== TRAPPC3 (Trafficking protein particle complex subunit), Felis catus [A0ABI7YB05] ==

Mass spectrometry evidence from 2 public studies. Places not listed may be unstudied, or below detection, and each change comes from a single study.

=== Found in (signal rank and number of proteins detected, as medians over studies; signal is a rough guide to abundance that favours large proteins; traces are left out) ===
- oocytes — no. 900 of 3200 (1 study)
- renal medulla — no. 1300 of 2400 (1 study)
- renal cortex — no. 1800 of 2600 (1 study)